# Escherichia coli hslJ – Heat shock protein HslJ

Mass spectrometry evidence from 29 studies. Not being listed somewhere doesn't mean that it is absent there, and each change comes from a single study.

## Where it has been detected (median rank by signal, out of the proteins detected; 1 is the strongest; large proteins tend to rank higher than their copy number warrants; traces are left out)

• biofilm; #1200 of 2400 (1 study)
• cultured cells; #1200 of 2200 (18 studies, middle half 900 to 1400)
• cultured cells (Escherichia coli with Escherichia virus T7); #1800 of 2700 (1 study)

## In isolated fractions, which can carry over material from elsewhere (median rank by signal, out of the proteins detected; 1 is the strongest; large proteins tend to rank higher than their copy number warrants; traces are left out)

• cultured cells, extracellular vesicles; #110 of 660 (2 studies, 48 to 180)
• cultured cells, membrane vesicles; #240 of 1500 (1 study)
• cultured cells, membrane vesicles, gradient fraction 10; #210 of 1100 (1 study)
• cultured cells, membrane vesicles, gradient fraction 8; #290 of 2000 (1 study)
• cultured cells, membranes; #340 of 1600 (2 studies, 250 to 420)
• cultured cells, membrane vesicles, gradient fraction 7; #370 of 2000 (1 study)
• cultured cells, membrane vesicles, gradient fraction 11; #420 of 1900 (1 study)
• cultured cells, membrane vesicles, gradient fraction 6; #540 of 2000 (1 study)

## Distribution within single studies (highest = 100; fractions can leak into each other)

• fractions of cultured cells: membrane vesicles 100, membrane vesicles, gradient fraction 8 100, membrane vesicles, gradient fraction 10 81, membrane vesicles, gradient fraction 7 76, down to membrane vesicles, gradient fraction 3 11

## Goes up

• TMN vs water control [biofilms of Escherichia coli strain Ec223]: 2× (n=4)
• TMN-selected variant TMN_2 vs parental strain, both water controls [biofilms of Escherichia coli variant TMN_2 derived from strain Ec1655 vs biofilms of Escherichia coli strain Ec1655]: 3.2× (n=4)
• dnaKJ deletion vs wild type [Escherichia coli MG1655 cells grown in LB]: 5.9× (n=2)
• dnaKJ and lon deletion vs wild type [Escherichia coli MG1655 cells grown in LB]: 5.5× (n=2)
• editing-deficient IleRS vs wild-type IleRS, both with clpB deletion and valine added [Escherichia coli K-12 cells]: 2.9× (n=4)
• editing-deficient IleRS vs wild-type IleRS, both with clpB deletion and norvaline added [Escherichia coli K-12 cells]: 3× (n=4)
• valine added vs no addition, editing-deficient IleRS with clpB deletion [Escherichia coli K-12 cells]: 2.4× (n=4)
• norvaline added vs no addition, editing-deficient IleRS with clpB deletion [Escherichia coli K-12 cells]: 2.7× (n=4); this study has 2 more such comparisons
• human serum vs RPMI medium, 2 h [Escherichia coli clinical strain MS14384 cells]: 1.6× (n=6)
• corramycin (0.125x MIC) vs DMSO [Escherichia coli ATCC 25922 cells grown in LB to early stationary phase]: 1.7× (n=4)
• tsp deletion vs wild type [Escherichia coli K-12 MG1655 cells in late stationary phase LB culture]: 4× (n=3)

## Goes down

• stationary phase (22 h) vs exponential phase (3 h) [Escherichia coli BLR(DE3) cells grown in Luria Bertani broth]: 15× (n=5)
• tolC ybjP double deletion vs wild type, exponential phase [Escherichia coli BW25113 cells grown in Mueller Hinton broth, exponential phase]: 1.7× (n=3)

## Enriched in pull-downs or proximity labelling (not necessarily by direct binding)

• DXPS-ABP 1 adduct pull-down vs biotin control [pull-downs from Escherichia coli MG1655 lysate with immobilized DXPS-ABP 1 adducts]: 4.7× (n=3, technical repeats)

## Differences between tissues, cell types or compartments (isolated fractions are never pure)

• outer membrane vesicles vs parent whole bacteria [Escherichia coli cultured cells]: 23× higher (n=3)